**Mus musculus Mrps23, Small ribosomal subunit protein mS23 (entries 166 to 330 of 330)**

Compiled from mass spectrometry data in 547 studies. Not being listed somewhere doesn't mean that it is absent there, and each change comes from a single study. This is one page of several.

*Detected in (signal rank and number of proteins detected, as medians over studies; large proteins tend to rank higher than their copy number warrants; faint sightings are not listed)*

colon epithelial cells	no. 2500 of 4700 (5 studies, 810 to 3500)
visceral adipose tissue	no. 3400 of 8700 (1 study)
blood myeloid cells	no. 2800 of 6000 (1 study)
cerebral cortex	no. 3000 of 6700 (8 studies, middle half 2800 to 3200)
neocortex	no. 2600 of 5100 (1 study)
small intestine	no. 2800 of 6000 (2 studies, 2500 to 3100)
subcutaneous white adipose tissue	no. 2900 of 6100 (3 studies, 2700 to 3800)
spleen B cells	no. 2800 of 5900 (2 studies, 2700 to 2900)
forearm bone	no. 2900 of 6400 (1 study)
bone marrow-derived macrophages	no. 2900 of 6300 (6 studies, 2600 to 3400)
embryonic cerebral cortex	no. 2900 of 6200 (2 studies, 2600 to 3200)
spinal cord	no. 2200 of 3300 (3 studies, 2100 to 3100)
activated B cells	no. 3300 of 7800 (2 studies, 2400 to 4300)
MutuDC cells	no. 3000 of 6400 (1 study)
B cells	no. 2600 of 4700 (2 studies, 2100 to 3100)
brain	no. 2900 of 6000 (27 studies, middle half 2600 to 3300)
circle of Willis	no. 2400 of 4000 (1 study)
retina	no. 3000 of 6100 (5 studies, 2100 to 3400)
embryo	no. 2900 of 5700 (1 study)
naive CD4+ T cells	no. 2100 of 3100 (1 study)
mixed forebrain culture	no. 2200 of 3300 (1 study)
muscle-tendon junction	no. 2300 of 3400 (1 study)
cortical neurons (Mus musculus with West Nile virus)	no. 2700 of 4800 (1 study)
Th17 cells	no. 3000 of 6000 (1 study)
pancreatic islets	no. 3600 of 8400 (3 studies, 3100 to 4500)
Paneth cells	no. 2700 of 4600 (1 study)
bone marrow	no. 3400 of 7600 (2 studies, 3200 to 3700)
bone marrow pro/pre-B cells	no. 2600 of 4200 (1 study)
stomach	no. 3500 of 7700 (3 studies, 2800 to 3600)
ovary	no. 3300 of 6900 (2 studies, 2900 to 3800)
T-cell blasts	no. 2600 of 4100 (1 study)
prefrontal cortex	no. 3200 of 6200 (3 studies, 2500 to 3200)
cortical GFP-negative cells	no. 2700 of 4700 (1 study)
muscle	no. 2400 of 3500 (1 study)
C2C12 cells	no. 3500 of 7200 (1 study)
cortico-hippocampal neurons	no. 2600 of 4000 (1 study)
brainstem	no. 2900 of 5000 (2 studies, 2300 to 3600)
gonadal white adipocytes	no. 3700 of 7600 (1 study)
glomeruli	no. 4200 of 9700 (1 study)
striatum	no. 3300 of 6100 (6 studies, 2200 to 4800)
AML cells	no. 3200 of 5600 (1 study)
microglia	no. 3500 of 6700 (6 studies, 2400 to 5100)
Paneth cells (Mus musculus with Salmonella enterica)	no. 2900 of 4600 (1 study)
colon (Mus musculus with Citrobacter rodentium)	no. 2900 of 4700 (1 study)
Hoxb8-derived neutrophils	no. 2700 of 3900 (1 study)
lung tumor	no. 3100 of 5000 (2 studies, 2600 to 3600)
marginal zone B cells	no. 3100 of 4900 (1 study)
splenic marginal zone B cells	no. 3100 of 4900 (1 study)
forebrain excitatory neurons	no. 3000 of 4700 (1 study)
pancreas	no. 3800 of 7400 (2 studies, 3600 to 4000)
round spermatids	no. 3500 of 6100 (2 studies, 3400 to 3500)
calvaria	no. 3000 of 4600 (1 study)
podocytes	no. 3900 of 7400 (1 study)
B16-F10 cells	no. 3900 of 7400 (1 study)
peritoneal exudate cells	no. 3100 of 4700 (1 study)
epididymal white adipose tissue	no. 3600 of 6100 (2 studies, 2800 to 4400)
testis	no. 3900 of 7200 (5 studies, 2000 to 5400)
peritoneal mast cells	no. 3200 of 4700 (1 study)
calvarial osteoblasts	no. 3200 of 4800 (1 study)
pericytes	no. 3300 of 5000 (1 study)
muscle stem cells	no. 3600 of 5900 (2 studies, 3200 to 4000)
natural killer cells	no. 3200 of 4600 (1 study)
mast cells	no. 3800 of 6600 (1 study)
spinal cord macrophages	no. 4400 of 8400 (1 study)
primary neurons	no. 4700 of 9200 (1 study)
lung	no. 4000 of 6600 (9 studies, middle half 3300 to 4600)
sciatic nerve	no. 4200 of 7100 (2 studies, 3800 to 4600)
N9 microglia	no. 4000 of 6300 (1 study)
dorsal root ganglion	no. 4500 of 7900 (3 studies, 2800 to 4900)
NSC-34 cells	no. 4100 of 6300 (1 study)
cortex	no. 4300 of 6700 (1 study)
embryo head	no. 4600 of 7400 (1 study)
forebrain	no. 4900 of 7600 (1 study)
thoracic aorta	no. 5200 of 7900 (1 study)

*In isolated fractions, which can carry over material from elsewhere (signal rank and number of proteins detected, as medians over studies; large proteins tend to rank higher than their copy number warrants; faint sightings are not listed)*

brown adipocytes, mitochondria	no. 410 of 3200 (1 study)
heart, mitochondria	no. 300 of 1500 (4 studies, 180 to 410)
macrophages, ribosomes	no. 310 of 1400 (1 study)
neocortex, 80S ribosomes	no. 440 of 2200 (1 study)
hepatic stellate cells, membranes	no. 630 of 3900 (1 study)
small intestinal epithelial cells, membranes	no. 810 of 6400 (1 study)
brown adipose tissue, mitochondria	no. 680 of 4300 (1 study)
bone marrow, membranes	no. 1100 of 8500 (1 study)
hippocampus, synaptosomes	no. 640 of 2400 (1 study)
neocortex, polysomes	no. 580 of 2000 (1 study)
stem cells, chromatin	no. 880 of 4300 (1 study)
mesothelial cells, membranes	no. 1000 of 6000 (1 study)
embryonic stem cells, nucleus	no. 1300 of 6700 (1 study)
heart left ventricle, soluble fraction	no. 1400 of 5500 (1 study)
kidney, nuclear extract	no. 1700 of 7200 (1 study)
liver, nuclear extract	no. 1900 of 6500 (1 study)
liver, cytoplasm	no. 1900 of 6600 (1 study)

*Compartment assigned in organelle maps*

mitochondrion	cortical neurons, liver, E14TG2a cells, RAW264.7 cells

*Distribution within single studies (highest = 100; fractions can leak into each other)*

kidney 100, lung 64, thymus 20, spleen 11
kidney 100, liver 96, brain 52
heart 100, liver 57, kidney 46, skeletal muscle 42, down to lung 13
dorsal spinal cord 100, dorsal root ganglion 45, paw skin 38, sciatic nerve 36
frontal cortex 100, tectum 81, hippocampus 78, olfactory bulb 74, down to cerebellum 40
fractions of 4T1 cells: motile vesicles 100, blebbisomes 79, 2800 g pellet 22, large extracellular vesicles 7, down to small extracellular vesicles 1

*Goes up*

primary B cells from mouse lymph nodes, activated in culture | LPS + IL-4 stimulation vs naive | 1.9× (n=3)
primary B cells from mouse lymph nodes | activated vs naive | 1.6× (n=3)
B cells purified from lymph nodes of adult C57BL/6 mice | anti-IgM (40 h) vs naive | 1.9× (n=3)
B cells purified from lymph nodes of adult C57BL/6 mice | anti-IgM + anti-CD40 (40 h) vs naive | 2× (n=3)
B cells purified from lymph nodes of adult C57BL/6 mice | anti-IgM + anti-CD40 + IL-4 (40 h) vs naive | 1.5× (n=3)
blastocysts from C57BL/6J female x PWK/PhJ male mice, cultured in vitro from 8-cell embryos vs full-grown oocytes of C57BL/6J female mice | blastocyst vs full-grown oocyte | 7.1× (n=2)
mouse embryonic fibroblasts and early iPSC colonies during reprogramming with Yamanaka factors | CYLD-deficient vs wild-type, day 3 of reprogramming | 1.8× (n=3)
mouse embryonic fibroblasts and early iPSC colonies during reprogramming with Yamanaka factors | CYLD-deficient vs wild-type, day 4 of reprogramming | 1.8× (n=3)
mouse embryonic fibroblasts | CLPP siRNA vs control, both treated with 1.5 mM IMT for 48 h | 2× (n=4)
heart of young mice | cardiac-specific Cox10 knockout vs wild type | 1.3× (n=5)
Percoll-purified mitochondria from hearts of mice | Mterf4 knockout vs control | 3.7× (n=4)
Percoll-purified mitochondria from hearts of mice | Lrpprc knockout vs control | 2.3× (n=3)
Percoll-purified mitochondria from hearts of mice | Lrpprc knockout vs control at 7 weeks of age | 2× (n=4)
left ventricular heart tissue of mice with cardiomyocyte-selective Rhot1/2 deletion or controls | cardiomyocyte Rhot1/2 knockout vs control, at 4 weeks of age | 1.5× (n=6)
kidney of C57BL/6J mice | 4 weeks vs 1 week of age | 1.6× (n=10)
liver of mice | liver-specific Lonp1 knockout vs wild type | 3.4× (n=3)
oocyte-like cells (mini-oocytes) induced in culture from mouse embryonic stem cells vs fully grown oocytes collected from ovaries of mice | 4F mini-oocytes (day 21) vs in vivo fully grown oocytes | 1.9× (n=3)
naive CD4+ T cells purified from spleens of mice | 24 h activation with anti-CD3/CD28 vs resting, young mice | 1.6× (n=3)
primary hepatocytes isolated from liver of adult male C57BL/6NTac mice and 2D-cultured vs liver of adult male C57BL/6NTac mice | 24 h 2D culture of primary hepatocytes vs whole liver | 2.6× (n=8)
subcutaneous white adipose tissue of male C57BL/6J mice | cold (5 °C) vs thermoneutral (30 °C), 3 weeks | 2.9× (n=5)
white adipose tissue of mice | 5% protein vs 20% protein diet, both high-carbohydrate, wild type | 2.4× (n=4)

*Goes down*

3T3-L1 adipocytes differentiated in culture | Lactobacillus reuteri lysate vs untreated, day 8 of differentiation | 2.1× (n=4)
adipocyte-derived extracellular vesicles from epididymal white adipose tissue of male C57BL/6J mice, isolated by ultracentrifugation | obese vs lean mice, ultracentrifugation-isolated AdEVs | 1.9× (n=4)
in vitro activated cytotoxic T lymphocytes from mouse, maintained in IL-2 | Usp30 knockout vs wild type, IL-2 maintained | 3.3× (n=4)
in vitro activated cytotoxic T lymphocytes from mouse, maintained in IL-2 | Usp30 knockout vs wild type, both restimulated with anti-CD3 for 4.5 h | 3.6× (n=4)
in vitro activated cytotoxic T lymphocytes from mouse, maintained in IL-2 | Usp30 knockout vs wild type, both restimulated with anti-CD3 for 4.5 h plus cycloheximide | 5.2× (n=4)
mouse embryonic fibroblasts | 1.5 mM IMT (48 h) vs untreated control | 2.8× (n=4)
medium conditioned for 24 h by gonadal white adipose tissue adipocytes from high-fat-diet-fed mice | medium from Atg7 knockout adipocytes vs medium from wild type adipocytes, both on high-fat diet | 1.5× (n=4)
ultrapure mitochondria isolated from hearts of 17-week-old mice | Ssbp1 knockout vs control | 1.7× (n=5)
Percoll-purified mitochondria from hearts of mice | Polrmt knockout vs control | 8.5× (n=9)
Percoll-purified mitochondria from hearts of mice | Tfam knockout vs control | 4.4× (n=2)
Percoll-purified mitochondria from hearts of mice | Twnk knockout vs control | 2× (n=3)
neutrophils differentiated from mouse Hoxb8 cells for 4 days vs mouse Hoxb8 cell-derived progenitors, before differentiation | day 4 neutrophils vs day 0 progenitors, control cells | 1.7× (n=3)
immortalized bone-marrow-derived macrophages from mice | Pam3CSK4 priming then transfected lipid IVa vs untreated | 5.6× (n=3)
mitochondria isolated from liver of adult C3H/HeJ mice | DEN-induced tumor vs nontumor tissue of DEN-treated mice | 1.7× (n=9)
liver of BALB/c nude mice | SEKI melanoma xenograft cachexia vs tumour-free controls, females | 1.3× (n=2)
liver of BALB/c nude mice | SEKI melanoma xenograft cachexia vs tumour-free controls, males | 1.7× (n=2)
liver tissue of adult male C57BL/6N mice on a chow diet | IMT vs vehicle, both on a chow diet | 3.4× (n=3)
liver tissue of adult male C57BL/6N mice on a high-fat diet | IMT vs vehicle, both on a high-fat diet | 4.4× (n=3)
ultrapure mitochondria isolated from liver of adult male C57BL/6N mice on a chow diet | IMT vs vehicle, both on a chow diet | 4.5× (n=3)
ultrapure mitochondria isolated from liver of adult male C57BL/6N mice on a high-fat diet | IMT vs vehicle, both on a high-fat diet | 5.8× (n=3)
SILAC heavy-labelled mouse MIN6 insulinoma cells | lean-mouse adipocyte EVs (ultracentrifugation) vs vehicle | 1.7× (n=4)
mouse NIH-3T3 fibroblasts | valinomycin vs vehicle | quantified only in DMSO control (n=3)
oocytes isolated from mouse ovaries | postnatal day 5 vs day 2 | 2× (n=6)
oocytes isolated from mouse ovaries | postnatal day 15 vs day 10 | 1.8× (n=6)
right ventricle of mice | Pkp2 conditional knockout vs control | 1.6× (n=5)
skeletal muscle of C57BL/6N mice | CAG-TFAM overexpression vs control | 3.2× (n=4)

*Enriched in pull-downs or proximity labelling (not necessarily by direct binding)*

affinity pull-downs from cultured mouse cells | FUS pull-down vs control pull-down | 3.8× (n=4)
EU-RNA click-chemistry pull-downs from mouse embryonic stem cells | EU-labelled vs no-EU control, 6 h of NANOG degradation | 2.8× (n=3)
GST pull-downs from nuclear extracts of livers of adult male C57BL/6N mice | GST-Zfp697 pull-down vs GST alone | quantified only in GST-Zfp697 (n=3)
oligo-dT pull-downs of mRNA-bound proteins from mouse mIMCD-3 cells | UV-crosslinked vs non-crosslinked oligo-dT pull-down, normoxia | 3.5× (n=4)
RNA pull-downs from mouse Neuro-2a cells | let-7c pull-down vs negative control RNA pull-down | quantified only in let-7c (n=3)
RNA pull-downs from mouse Neuro-2a cells | let-7c pull-down vs beads alone | quantified only in let-7c (n=3)

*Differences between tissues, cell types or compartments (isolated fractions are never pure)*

extracellular vesicles from mouse 4T1 breast cancer cells | MoVes vs small EVs | 270× higher (n=3)
extracellular vesicles from mouse 4T1 breast cancer cells | MoVes vs large EVs | 12× higher (n=3)
Mus musculus | cerebellum vs frontal cortex | 2.6× lower (n=8)
Mus musculus | dorsal spinal cord vs dorsal root ganglia | 2.1× higher (n=6)
Mus musculus mitochondria | heart vs brown adipose tissue | 2.1× lower (n=5)
Mus musculus | kidney vs brain | 1.9× higher (n=2)
Mus musculus nuclear extract | kidney vs liver, ZT7 | 1.6× higher (n=3)
Mus musculus | Lgr5-high cells vs Lgr5-low cells | 1.6× lower (n=12)
Mus musculus | liver vs brain | 1.8× higher (n=2)
Mus musculus nuclear extract | lung vs liver, ZT7 | 2.9× lower (n=3)
Mus musculus nuclear extract | lung vs liver, ZT10 | 3× lower (n=3)
mouse neural stem cells | nucleus vs cytosol | 1.6× higher (n=4)
Mus musculus | epithelial cell-enriched fraction vs whole jejunum tissue | 2.1× higher (n=9)
Mus musculus | thymus vs spleen | 1.6× higher (n=3)